Pseudomonas aeruginosa PA2776 (FAD dependent oxidoreductase domain-containing protein) [Q9I067]

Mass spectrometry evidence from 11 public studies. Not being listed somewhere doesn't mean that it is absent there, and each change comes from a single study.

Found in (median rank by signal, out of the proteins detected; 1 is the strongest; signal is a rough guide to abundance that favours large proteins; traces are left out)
  cultured cells (Pseudomonas aeruginosa with Pseudomonas phage phiKZ) | rank 500 of 3000 (2 studies, 470 to 520)
  cultured cells (Pseudomonas aeruginosa with Pseudomonas phage WCHPA-P1) | rank 570 of 3400 (1 study)
  cultured cells | rank 1100 of 2800 (9 studies, middle half 430 to 1100)
  intracellular in epithelial cells (Pseudomonas aeruginosa with Homo sapiens) | rank 2700 of 4200 (1 study)

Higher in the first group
  Pseudomonas aeruginosa clinical isolate LESB58 grown in cation-adjusted Mueller-Hinton broth | carbenicillin (4 h) vs untreated 4 h control | 1.7x (n=4)

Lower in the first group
  Pseudomonas aeruginosa PAO1 cells | 10 µM D3 vs DMSO | 1.5x (n=4)